Title: Saccharomyces cerevisiae BOP3 (Protein BOP3)

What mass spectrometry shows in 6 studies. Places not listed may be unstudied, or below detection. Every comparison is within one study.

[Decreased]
- chromatin fraction of alpha-factor G1-arrested Saccharomyces cerevisiae cells | Zeocin vs untreated, in wild-type cells | 2.7x (n=3)
- whole cells of Saccharomyces cerevisiae strain BY4741 | oleate vs glucose as carbon source | 3.3x (n=4)

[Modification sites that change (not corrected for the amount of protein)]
- S216 phosphorylation (P53958): W303 Saccharomyces cerevisiae cells synchronized in G1 with alpha factor and released | nocodazole mitotic arrest (90 min) vs early S-phase (30 min) after release from G1 | 2.3x higher (n=3)
- S216 phosphorylation (P53958): Saccharomyces cerevisiae cells grown in SD medium | 8 days of starvation vs exponential growth, both untreated | quantified only in day 8 untreated (n=3)
- S231 phosphorylation (P53958): W303 Saccharomyces cerevisiae cells synchronized in G1 with alpha factor and released | nocodazole mitotic arrest (90 min) vs early S-phase (30 min) after release from G1 | 3.4x higher (n=3)
- S231 phosphorylation (P53958): Saccharomyces cerevisiae cells grown in SD medium | 8 days of starvation vs exponential growth, both untreated | 18x lower (n=3)
- S231 phosphorylation (P53958): Saccharomyces cerevisiae cells grown in SD medium | heat shock vs exponential growth, both untreated | quantified only in exponential untreated (n=3)
- S231 phosphorylation (P53958): Saccharomyces cerevisiae BY4741 cells | starvation vs exponential growth | 6.2x lower (n=2)
- S321 phosphorylation (P53958): Saccharomyces cerevisiae wild-type cells grown in synthetic dextrose complete medium | nitrogen starvation vs exponential growth, wild type | 1.8x higher (n=6)
- S323 phosphorylation (P53958): Saccharomyces cerevisiae cells grown in SD medium | 8 days of starvation vs exponential growth, both untreated | quantified only in day 8 untreated (n=3)
- S378 phosphorylation (P53958): Saccharomyces cerevisiae wild-type cells grown in synthetic dextrose complete medium | nitrogen starvation vs exponential growth, wild type | 1.9x lower (n=6)